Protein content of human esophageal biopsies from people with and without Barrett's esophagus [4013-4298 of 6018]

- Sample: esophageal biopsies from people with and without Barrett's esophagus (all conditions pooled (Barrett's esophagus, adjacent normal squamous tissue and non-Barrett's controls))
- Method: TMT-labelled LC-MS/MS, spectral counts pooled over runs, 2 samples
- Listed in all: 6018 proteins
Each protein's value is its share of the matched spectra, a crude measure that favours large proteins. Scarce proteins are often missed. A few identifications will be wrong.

4013. MARCKSL1 (MARCKS-related protein)	26 ppm, detected in 1 of 2
4014. CPEB2 (Cytoplasmic polyadenylation element-binding protein 2)	26 ppm, detected in 1 of 2
4015. IGHV5-51 (Immunoglobulin heavy variable 5-51)	26 ppm, detected in 1 of 2
4016. DAPL1 (Death-associated protein-like 1)	26 ppm, detected in 1 of 2
4017. RGS10 (Regulator of G-protein signaling 10)	26 ppm, detected in 1 of 2
4018. MT-ND5 (NADH-ubiquinone oxidoreductase chain 5)	26 ppm, detected in 1 of 2
4019. ANG (Angiogenin)	26 ppm, detected in 1 of 2
4020. STK26 (Serine/threonine-protein kinase 26)	26 ppm, detected in 1 of 2
4021. H3-3A (Histone H3.3)	26 ppm, detected in 1 of 2
4022. SLC1A5 (Neutral amino acid transporter B(0))	26 ppm, detected in 1 of 2
4023. NUP43 (Nucleoporin Nup43)	26 ppm, detected in 1 of 2
4024. RFFL (E3 ubiquitin-protein ligase rififylin)	26 ppm, detected in 1 of 2
4025. LZIC (Protein LZIC)	26 ppm, detected in 1 of 2
4026. OPA3 (Optic atrophy 3 protein)	26 ppm, detected in 1 of 2
4027. HMGN5 (High mobility group nucleosome-binding domain-containing protein 5)	26 ppm, detected in 1 of 2
4028. TSPAN8 (Tetraspanin-8)	26 ppm, detected in 1 of 2
4029. SPCS3 (Signal peptidase complex subunit 3)	26 ppm, detected in 1 of 2
4030. CLCN3 (H(+)/Cl(-) exchange transporter 3)	26 ppm, detected in 1 of 2
4031. TRIM22 (E3 ubiquitin-protein ligase TRIM22)	26 ppm, detected in 1 of 2
4032. POGLUT3 (Protein O-glucosyltransferase 3)	26 ppm, detected in 1 of 2
4033. PWP1 (Periodic tryptophan protein 1 homolog)	26 ppm, detected in 1 of 2
4034. MORC3 (MORC family CW-type zinc finger protein 3)	26 ppm, detected in 1 of 2
4035. EFR3A (Protein EFR3 homolog A)	26 ppm, detected in 1 of 2
4036. MED1 (Mediator of RNA polymerase II transcription subunit 1)	26 ppm, detected in 1 of 2
4037. AAK1 (AP2-associated protein kinase 1)	26 ppm, detected in 1 of 2
4038. RABL3 (Rab-like protein 3)	26 ppm, detected in 1 of 2
4039. EEIG1 (Early estrogen-induced gene 1 protein)	26 ppm, detected in 1 of 2
4040. CDC73 (Parafibromin)	26 ppm, detected in 1 of 2
4041. VWA1 (von Willebrand factor A domain-containing protein 1)	26 ppm, detected in 1 of 2
4042. ZFYVE16 (Zinc finger FYVE domain-containing protein 16)	26 ppm, detected in 1 of 2
4043. HERC6 (Probable E3 ubiquitin-protein ligase HERC6)	26 ppm, detected in 1 of 2
4044. PSME3IP1 (PSME3-interacting protein)	26 ppm, detected in 1 of 2
4045. PTGR3 (Prostaglandin reductase 3)	26 ppm, detected in 1 of 2
4046. PLBD2 (Putative phospholipase B-like 2)	26 ppm, detected in 1 of 2
4047. LNX1 (E3 ubiquitin-protein ligase LNX)	26 ppm, detected in 1 of 2
4048. NOC3L (Nucleolar complex protein 3 homolog)	26 ppm, detected in 1 of 2
4049. CORO2A (Coronin-2A)	26 ppm, detected in 1 of 2
4050. EHMT2 (Histone-lysine N-methyltransferase EHMT2)	26 ppm, detected in 1 of 2
4051. NUDCD1 (NudC domain-containing protein 1)	26 ppm, detected in 1 of 2
4052. ADO (2-aminoethanethiol dioxygenase)	26 ppm, detected in 1 of 2
4053. NUP58 (Nucleoporin p58/p45)	26 ppm, detected in 1 of 2
4054. FRMD8 (FERM domain-containing protein 8)	26 ppm, detected in 1 of 2
4055. REL (Proto-oncogene c-Rel)	26 ppm, detected in 1 of 2
4056. CTBS (Di-N-acetylchitobiase)	26 ppm, detected in 1 of 2
4057. PSPH (Phosphoserine phosphatase)	26 ppm, detected in 1 of 2
4058. KPNA2 (Importin subunit alpha-1)	26 ppm, detected in 1 of 2
4059. AP1G2 (AP-1 complex subunit gamma-like 2)	26 ppm, detected in 1 of 2
4060. RRAD (GTP-binding protein RAD)	26 ppm, detected in 1 of 2
4061. RBBP5 (Retinoblastoma-binding protein 5)	26 ppm, detected in 1 of 2
4062. MFN1 (Mitofusin-1)	26 ppm, detected in 1 of 2
4063. HNRNPLL (Heterogeneous nuclear ribonucleoprotein L-like)	26 ppm, detected in 1 of 2
4064. CNOT10 (CCR4-NOT transcription complex subunit 10)	26 ppm, detected in 1 of 2
4065. PGP (Glycerol-3-phosphate phosphatase)	26 ppm, detected in 1 of 2
4066. WIPF3 (WAS/WASL-interacting protein family member 3)	26 ppm, detected in 1 of 2
4067. ELL2 (RNA polymerase II elongation factor ELL2)	26 ppm, detected in 1 of 2
4068. KHNYN (Protein KHNYN)	26 ppm, detected in 1 of 2
4069. PRMT3 (Protein arginine N-methyltransferase 3)	26 ppm, detected in 1 of 2
4070. EPB42 (Protein 4.2)	26 ppm, detected in 1 of 2
4071. TRIM21 (E3 ubiquitin-protein ligase TRIM21)	26 ppm, detected in 1 of 2
4072. YY1 (Transcriptional repressor protein YY1)	26 ppm, detected in 1 of 2
4073. CTSS (Cathepsin S)	26 ppm, detected in 1 of 2
4074. CTH (Cystathionine gamma-lyase)	26 ppm, detected in 1 of 2
4075. GTF2F1 (General transcription factor IIF subunit 1)	26 ppm, detected in 1 of 2
4076. IGFALS (Insulin-like growth factor-binding protein complex acid labile subunit)	26 ppm, detected in 1 of 2
4077. BUD31 (Protein BUD31 homolog)	26 ppm, detected in 1 of 2
4078. HAAO (3-hydroxyanthranilate 3,4-dioxygenase)	26 ppm, detected in 1 of 2
4079. PLA2G4A (Cytosolic phospholipase A2)	26 ppm, detected in 1 of 2
4080. NIF3L1 (NIF3-like protein 1)	26 ppm, detected in 1 of 2
4081. RBSN (Rabenosyn-5)	26 ppm, detected in 1 of 2
4082. KIF3B (Kinesin-like protein KIF3B)	26 ppm, detected in 1 of 2
4083. CMC4 (Cx9C motif-containing protein 4)	26 ppm, detected in 1 of 2
4084. HEATR3 (HEAT repeat-containing protein 3)	26 ppm, detected in 1 of 2
4085. MRPL21 (Large ribosomal subunit protein bL21m)	26 ppm, detected in 1 of 2
4086. MEPCE (7SK snRNA methylphosphate capping enzyme)	26 ppm, detected in 1 of 2
4087. TATDN1 (Deoxyribonuclease TATDN1)	26 ppm, detected in 1 of 2
4088. ZFYVE26 (Zinc finger FYVE domain-containing protein 26)	26 ppm, detected in 1 of 2
4089. CIMAP2 (Ciliary microtubule-associated protein 2)	26 ppm, detected in 1 of 2
4090. NAA25 (N-alpha-acetyltransferase 25, NatB auxiliary subunit)	26 ppm, detected in 1 of 2
4091. BMS1 (Ribosome biogenesis protein BMS1 homolog)	26 ppm, detected in 1 of 2
4092. EIF4EBP1 (Eukaryotic translation initiation factor 4E-binding protein 1)	26 ppm, detected in 1 of 2
4093. NOP14 (Nucleolar protein 14)	26 ppm, detected in 1 of 2
4094. FMO5 (Flavin-containing monooxygenase 5)	26 ppm, detected in 1 of 2
4095. POFUT1 (GDP-fucose protein O-fucosyltransferase 1)	26 ppm, detected in 1 of 2
4096. GNAI1 (Guanine nucleotide-binding protein G(i) subunit alpha-1)	26 ppm, detected in 1 of 2
4097. GMPR (GMP reductase 1)	26 ppm, detected in 1 of 2
4098. MAP3K6 (Mitogen-activated protein kinase kinase kinase 6)	26 ppm, detected in 1 of 2
4099. CFD (Complement factor D)	26 ppm, detected in 1 of 2
4100. JUNB (Transcription factor JunB)	26 ppm, detected in 1 of 2
4101. QKI (KH domain-containing RNA-binding protein QKI)	26 ppm, detected in 1 of 2
4102. OSBPL10 (Oxysterol-binding protein-related protein 10)	26 ppm, detected in 1 of 2
4103. BRCC3 (Lys-63-specific deubiquitinase BRCC36)	26 ppm, detected in 1 of 2
4104. POLR2E (DNA-directed RNA polymerases I, II, and III subunit RPABC1)	26 ppm, detected in 1 of 2
4105. PTPRZ1 (Receptor-type tyrosine-protein phosphatase zeta)	26 ppm, detected in 1 of 2
4106. FAM83A (Protein FAM83A)	26 ppm, detected in 1 of 2
4107. RDH10 (Retinol dehydrogenase 10)	26 ppm, detected in 1 of 2
4108. MRPL50 (Large ribosomal subunit protein mL50)	26 ppm, detected in 1 of 2
4109. BRIX1 (Ribosome biogenesis protein BRX1 homolog)	26 ppm, detected in 1 of 2
4110. EXOSC4 (Exosome complex component RRP41)	26 ppm, detected in 1 of 2
4111. MAN2C1 (Alpha-mannosidase 2C1)	26 ppm, detected in 1 of 2
4112. MRPS18A (Large ribosomal subunit protein mL66)	26 ppm, detected in 1 of 2
4113. SMPD3 (Sphingomyelin phosphodiesterase 3)	26 ppm, detected in 1 of 2
4114. CALCOCO1 (Calcium-binding and coiled-coil domain-containing protein 1)	26 ppm, detected in 1 of 2
4115. ZC3H7B (Zinc finger CCCH domain-containing protein 7B)	26 ppm, detected in 1 of 2
4116. CHKB (Choline/ethanolamine kinase)	26 ppm, detected in 1 of 2
4117. CHMP3 (Charged multivesicular body protein 3)	26 ppm, detected in 1 of 2
4118. FARP1 (FERM, ARHGEF and pleckstrin domain-containing protein 1)	26 ppm, detected in 1 of 2
4119. UTP18 (U3 small nucleolar RNA-associated protein 18 homolog)	26 ppm, detected in 1 of 2
4120. PHLDA3 (Pleckstrin homology-like domain family A member 3)	26 ppm, detected in 1 of 2
4121. TEX264 (Testis-expressed protein 264)	26 ppm, detected in 1 of 2
4122. IVNS1ABP (Influenza virus NS1A-binding protein)	26 ppm, detected in 1 of 2
4123. NUBP2 (Cytosolic Fe-S cluster assembly factor NUBP2)	26 ppm, detected in 1 of 2
4124. RRP15 (RRP15-like protein)	26 ppm, detected in 1 of 2
4125. ISCU (Iron-sulfur cluster assembly enzyme ISCU)	26 ppm, detected in 1 of 2
4126. UBXN6 (UBX domain-containing protein 6)	26 ppm, detected in 1 of 2
4127. MRPS26 (Small ribosomal subunit protein mS26)	26 ppm, detected in 1 of 2
4128. BCL2L13 (Bcl-2-like protein 13)	26 ppm, detected in 1 of 2
4129. RAB24 (Ras-related protein Rab-24)	26 ppm, detected in 1 of 2
4130. RNF141 (RING finger protein 141)	26 ppm, detected in 1 of 2
4131. IPO8 (Importin-8)	26 ppm, detected in 1 of 2
4132. NCBP1 (Nuclear cap-binding protein subunit 1)	26 ppm, detected in 1 of 2
4133. ELMO1 (Engulfment and cell motility protein 1)	26 ppm, detected in 1 of 2
4134. PHLDB1 (Pleckstrin homology-like domain family B member 1)	26 ppm, detected in 1 of 2
4135. TBC1D10B (TBC1 domain family member 10B)	26 ppm, detected in 1 of 2
4136. VAV2 (Guanine nucleotide exchange factor VAV2)	26 ppm, detected in 1 of 2
4137. TSC2 (Tuberin)	26 ppm, detected in 1 of 2
4138. TDRD7 (Tudor domain-containing protein 7)	26 ppm, detected in 1 of 2
4139. RFC1 (Replication factor C subunit 1)	26 ppm, detected in 1 of 2
4140. ITGAM (Integrin alpha-M)	26 ppm, detected in 1 of 2
4141. UTP20 (Small subunit processome component 20 homolog)	26 ppm, detected in 1 of 2
4142. XYLB (Xylulose kinase)	26 ppm, detected in 1 of 2
4143. PPP6R2 (Serine/threonine-protein phosphatase 6 regulatory subunit 2)	26 ppm, detected in 1 of 2
4144. AKAP8 (A-kinase anchor protein 8)	26 ppm, detected in 1 of 2
4145. ATP8B1 (Phospholipid-transporting ATPase IC)	26 ppm, detected in 1 of 2
4146. MPHOSPH10 (U3 small nucleolar ribonucleoprotein protein MPP10)	26 ppm, detected in 1 of 2
4147. EEF2K (Eukaryotic elongation factor 2 kinase)	26 ppm, detected in 1 of 2
4148. POM121C (Nuclear envelope pore membrane protein POM 121C)	26 ppm, detected in 1 of 2
4149. HDAC6 (Protein deacetylase HDAC6)	26 ppm, detected in 1 of 2
4150. NGLY1 (Peptide-N(4)-(N-acetyl-beta-glucosaminyl)asparagine amidase)	26 ppm, detected in 1 of 2
4151. PIK3C3 (Phosphatidylinositol 3-kinase catalytic subunit type 3)	26 ppm, detected in 1 of 2
4152. EARS2 (Nondiscriminating glutamyl-tRNA synthetase EARS2, mitochondrial)	26 ppm, detected in 1 of 2
4153. TTC27 (Tetratricopeptide repeat protein 27)	26 ppm, detected in 1 of 2
4154. MIDEAS (Mitotic deacetylase-associated SANT domain protein)	26 ppm, detected in 1 of 2
4155. MICU1 (Calcium uptake protein 1, mitochondrial)	26 ppm, detected in 1 of 2
4156. SMPD4 (Sphingomyelin phosphodiesterase 4)	26 ppm, detected in 1 of 2
4157. GOPC (Golgi-associated PDZ and coiled-coil motif-containing protein)	26 ppm, detected in 1 of 2
4158. SLC38A10 (Solute carrier family 38 member 10)	26 ppm, detected in 1 of 2
4159. MLST8 (Target of rapamycin complex subunit LST8)	26 ppm, detected in 1 of 2
4160. WDR18 (WD repeat-containing protein 18)	26 ppm, detected in 1 of 2
4161. FUCA2 (Plasma alpha-L-fucosidase)	26 ppm, detected in 1 of 2
4162. APOL2 (Apolipoprotein L2)	26 ppm, detected in 1 of 2
4163. DHRS9 (Dehydrogenase/reductase SDR family member 9)	26 ppm, detected in 1 of 2
4164. CSPG4 (Chondroitin sulfate proteoglycan 4)	26 ppm, detected in 1 of 2
4165. OSBPL9 (Oxysterol-binding protein-related protein 9)	26 ppm, detected in 1 of 2
4166. KIAA1191 (Putative monooxygenase p33MONOX)	26 ppm, detected in 1 of 2
4167. TRAPPC12 (Trafficking protein particle complex subunit 12)	26 ppm, detected in 1 of 2
4168. D2HGDH (D-2-hydroxyglutarate dehydrogenase, mitochondrial)	26 ppm, detected in 1 of 2
4169. CASZ1 (Zinc finger protein castor homolog 1)	26 ppm, detected in 1 of 2
4170. WAPL (Wings apart-like protein homolog)	26 ppm, detected in 1 of 2
4171. NPNT (Nephronectin)	26 ppm, detected in 1 of 2
4172. ENO2 (Gamma-enolase)	26 ppm, detected in 1 of 2
4173. SUMF1 (Formylglycine-generating enzyme)	26 ppm, detected in 1 of 2
4174. GALNT5 (Polypeptide N-acetylgalactosaminyltransferase 5)	26 ppm, detected in 1 of 2
4175. ATRX (Transcriptional regulator ATRX)	26 ppm, detected in 1 of 2
4176. ALDH1A3 (Retinaldehyde dehydrogenase 3)	26 ppm, detected in 1 of 2
4177. SYNE1 (Nesprin-1)	26 ppm, detected in 1 of 2
4178. TNS2 (Tensin-2)	26 ppm, detected in 1 of 2
4179. TTC7A (Tetratricopeptide repeat protein 7A)	26 ppm, detected in 1 of 2
4180. GNE (Bifunctional UDP-N-acetylglucosamine 2-epimerase/N-acetylmannosamine kinase)	26 ppm, detected in 1 of 2
4181. YARS2 (Tyrosine--tRNA ligase, mitochondrial)	26 ppm, detected in 1 of 2
4182. MARK3 (MAP/microtubule affinity-regulating kinase 3)	26 ppm, detected in 1 of 2
4183. PPP2R1B (Serine/threonine-protein phosphatase 2A 65 kDa regulatory subunit A beta isoform)	26 ppm, detected in 1 of 2
4184. TAOK1 (Serine/threonine-protein kinase TAO1)	26 ppm, detected in 1 of 2
4185. LUC7L (Putative RNA-binding protein Luc7-like 1)	26 ppm, detected in 1 of 2
4186. PPFIA3 (Liprin-alpha-3)	26 ppm, detected in 1 of 2
4187. DHX57 (Putative ATP-dependent RNA helicase DHX57)	26 ppm, detected in 1 of 2
4188. VPS13A (Intermembrane lipid transfer protein VPS13A)	26 ppm, detected in 1 of 2
4189. STAG1 (Cohesin subunit SA-1)	26 ppm, detected in 1 of 2
4190. PTK2B (Protein-tyrosine kinase 2-beta)	26 ppm, detected in 1 of 2
4191. SCAMP4 (Secretory carrier-associated membrane protein 4)	26 ppm
4192. ORMDL2 (ORM1-like protein 2)	26 ppm
4193. SIRT3 (NAD-dependent protein deacetylase sirtuin-3, mitochondrial)	26 ppm
4194. NFU1 (NFU1 iron-sulfur cluster scaffold homolog, mitochondrial)	26 ppm
4195. TAF6L (TAF6-like RNA polymerase II p300/CBP-associated factor-associated factor 65 kDa subunit 6L)	26 ppm
4196. EBP (3-beta-hydroxysteroid-Delta(8),Delta(7)-isomerase)	26 ppm
4197. KRTDAP (Keratinocyte differentiation-associated protein)	26 ppm
4198. UBE2A (Ubiquitin-conjugating enzyme E2 A)	26 ppm
4199. PTDSS1 (Phosphatidylserine synthase 1)	26 ppm
4200. C1QB (Complement C1q subcomponent subunit B)	26 ppm
4201. LY6G6C (Lymphocyte antigen 6 complex locus protein G6c)	26 ppm
4202. ARMC5 (Armadillo repeat-containing protein 5)	26 ppm
4203. DDN (Dendrin)	26 ppm
4204. SDHD (Succinate dehydrogenase [ubiquinone] cytochrome b small subunit, mitochondrial)	26 ppm
4205. FHAD1 (Forkhead-associated domain-containing protein 1)	26 ppm
4206. PCBD2 (Pterin-4-alpha-carbinolamine dehydratase 2)	26 ppm
4207. MAP1A (Microtubule-associated protein 1A)	26 ppm
4208. MTF2 (Metal-response element-binding transcription factor 2)	26 ppm
4209. EIF4E3 (Eukaryotic translation initiation factor 4E type 3)	26 ppm
4210. MIB2 (E3 ubiquitin-protein ligase MIB2)	26 ppm
4211. CYSTM1 (Cysteine-rich and transmembrane domain-containing protein 1)	26 ppm
4212. RNF7 (RING-box protein 2)	26 ppm
4213. DPH1 (2-(3-amino-3-carboxypropyl)histidine synthase subunit 1)	26 ppm
4214. PHF10 (PHD finger protein 10)	26 ppm
4215. ATG12 (Ubiquitin-like protein ATG12)	26 ppm
4216. SYNE3 (Nesprin-3)	26 ppm
4217. NKAP (NF-kappa-B-activating protein)	26 ppm
4218. KRT73 (Keratin, type II cytoskeletal 73)	26 ppm
4219. SUMO3 (Small ubiquitin-related modifier 3)	26 ppm
4220. DNAJA4 (DnaJ homolog subfamily A member 4)	26 ppm
4221. CHL1 (Neural cell adhesion molecule L1-like protein)	26 ppm
4222. DNAJB6 (DnaJ homolog subfamily B member 6)	26 ppm
4223. WDHD1 (WD repeat and HMG-box DNA-binding protein 1)	26 ppm
4224. BCL2L15 (Bcl-2-like protein 15)	26 ppm
4225. ADAMTS2 (A disintegrin and metalloproteinase with thrombospondin motifs 2)	26 ppm
4226. TMEM65 (Transmembrane protein 65)	26 ppm
4227. PET100 (Protein PET100 homolog, mitochondrial)	26 ppm
4228. RARG (Retinoic acid receptor gamma)	26 ppm
4229. ATP6V1F (V-type proton ATPase subunit F)	26 ppm
4230. GET4 (Golgi to ER traffic protein 4 homolog)	23 ppm, detected in 1 of 2
4231. SFXN4 (Sideroflexin-4)	23 ppm, detected in 1 of 2
4232. FHIP2A (FHF complex subunit HOOK interacting protein 2A)	23 ppm, detected in 1 of 2
4233. VPS13D (Intermembrane lipid transfer protein VPS13D)	23 ppm, detected in 1 of 2
4234. NHSL1 (NHS-like protein 1)	23 ppm, detected in 1 of 2
4235. DNTTIP2 (Deoxynucleotidyltransferase terminal-interacting protein 2)	23 ppm, detected in 1 of 2
4236. NUP188 (Nucleoporin NUP188)	23 ppm, detected in 1 of 2
4237. PABPN1 (Polyadenylate-binding protein 2)	23 ppm, detected in 1 of 2
4238. TPRN (Taperin)	23 ppm, detected in 1 of 2
4239. PREPL (Prolyl endopeptidase-like)	23 ppm, detected in 1 of 2
4240. TBCC (Tubulin-specific chaperone C)	23 ppm, detected in 1 of 2
4241. TRIP4 (Activating signal cointegrator 1)	23 ppm, detected in 1 of 2
4242. EPM2AIP1 (EPM2A-interacting protein 1)	23 ppm, detected in 1 of 2
4243. RPTOR (Regulatory-associated protein of mTOR)	23 ppm, detected in 1 of 2
4244. METTL3 (N(6)-adenosine-methyltransferase catalytic subunit METTL3)	23 ppm, detected in 1 of 2
4245. RHPN2 (Rhophilin-2)	23 ppm, detected in 1 of 2
4246. HSPA14 (Heat shock 70 kDa protein 14)	23 ppm, detected in 1 of 2
4247. PHF3 (PHD finger protein 3)	23 ppm, detected in 1 of 2
4248. PSME4 (Proteasome activator complex subunit 4)	23 ppm, detected in 1 of 2
4249. STX3 (Syntaxin-3)	23 ppm, detected in 1 of 2
4250. PRKG1 (cGMP-dependent protein kinase 1)	23 ppm, detected in 1 of 2
4251. CASP8 (Caspase-8)	23 ppm, detected in 1 of 2
4252. MAL2 (Protein MAL2)	23 ppm, detected in 1 of 2
4253. NARS2 (Asparaginyl-tRNA synthetase)	23 ppm, detected in 1 of 2
4254. ANKS1A (Ankyrin repeat and SAM domain-containing protein 1A)	23 ppm, detected in 1 of 2
4255. RRP1B (Ribosomal RNA processing protein 1 homolog B)	23 ppm, detected in 1 of 2
4256. DGKZ (Diacylglycerol kinase zeta)	23 ppm, detected in 1 of 2
4257. SQLE (Squalene monooxygenase)	23 ppm, detected in 1 of 2
4258. HMGB3 (High mobility group protein B3)	23 ppm, detected in 1 of 2
4259. EPS8 (Epidermal growth factor receptor kinase substrate 8)	23 ppm, detected in 1 of 2
4260. ASH2L (Set1/Ash2 histone methyltransferase complex subunit ASH2)	23 ppm, detected in 1 of 2
4261. TMEM209 (Transmembrane protein 209)	23 ppm, detected in 1 of 2
4262. CYTH2 (Cytohesin-2)	23 ppm, detected in 1 of 2
4263. RTKN (Rhotekin)	23 ppm, detected in 1 of 2
4264. LSM14B (Protein LSM14 homolog B)	23 ppm, detected in 1 of 2
4265. MTMR12 (Myotubularin-related protein 12)	23 ppm, detected in 1 of 2
4266. EHMT1 (Histone-lysine N-methyltransferase EHMT1)	23 ppm, detected in 1 of 2
4267. SIAE (Sialate O-acetylesterase)	23 ppm, detected in 1 of 2
4268. SLC25A19 (Mitochondrial thiamine pyrophosphate carrier)	23 ppm, detected in 1 of 2
4269. THG1L (Probable tRNA(His) guanylyltransferase)	23 ppm, detected in 1 of 2
4270. DDX56 (Probable ATP-dependent RNA helicase DDX56)	23 ppm, detected in 1 of 2
4271. BAZ2A (Bromodomain adjacent to zinc finger domain protein 2A)	23 ppm, detected in 1 of 2
4272. CNTN1 (Contactin-1)	23 ppm, detected in 1 of 2
4273. DBR1 (Lariat debranching enzyme)	23 ppm, detected in 1 of 2
4274. MTUS1 (Microtubule-associated tumor suppressor 1)	23 ppm, detected in 1 of 2
4275. MRTFB (Myocardin-related transcription factor B)	23 ppm, detected in 1 of 2
4276. TNRC6B (Trinucleotide repeat-containing gene 6B protein)	23 ppm, detected in 1 of 2
4277. ZNF330 (Zinc finger protein 330)	23 ppm, detected in 1 of 2
4278. TRRAP (Transformation/transcription domain-associated protein)	23 ppm, detected in 1 of 2
4279. OARD1 (ADP-ribose glycohydrolase OARD1)	23 ppm, detected in 1 of 2
4280. UBA52 (Ubiquitin-ribosomal protein eL40 fusion protein)	23 ppm, detected in 1 of 2
4281. MPC1 (Mitochondrial pyruvate carrier 1)	23 ppm, detected in 1 of 2
4282. IGHV1-3 (Immunoglobulin heavy variable 1-3)	23 ppm, detected in 1 of 2
4283. ARAP1 (Arf-GAP with Rho-GAP domain, ANK repeat and PH domain-containing protein 1)	23 ppm, detected in 1 of 2
4284. CHAMP1 (Chromosome alignment-maintaining phosphoprotein 1)	23 ppm, detected in 1 of 2
4285. TNS3 (Tensin-3)	23 ppm, detected in 1 of 2
4286. SOS1 (Son of sevenless homolog 1)	23 ppm, detected in 1 of 2
4287. SCRN3 (Secernin-3)	23 ppm, detected in 1 of 2
4288. CEBPZ (CCAAT/enhancer-binding protein zeta)	23 ppm, detected in 1 of 2
4289. DHODH (Dihydroorotate dehydrogenase (quinone), mitochondrial)	23 ppm, detected in 1 of 2
4290. ATXN3 (Ataxin-3)	23 ppm, detected in 1 of 2
4291. NCF2 (Neutrophil cytosol factor 2)	23 ppm, detected in 1 of 2
4292. PLCG1 (1-phosphatidylinositol 4,5-bisphosphate phosphodiesterase gamma-1)	23 ppm, detected in 1 of 2
4293. EPCAM (Epithelial cell adhesion molecule)	23 ppm, detected in 1 of 2
4294. GALT (Galactose-1-phosphate uridylyltransferase)	23 ppm, detected in 1 of 2
4295. CD2BP2 (CD2 antigen cytoplasmic tail-binding protein 2)	23 ppm, detected in 1 of 2
4296. ZBTB7B (Zinc finger and BTB domain-containing protein 7B)	23 ppm, detected in 1 of 2
4297. SDCBP (Syntenin-1)	23 ppm, detected in 1 of 2
4298. PALS2 (Protein PALS2)	23 ppm, detected in 1 of 2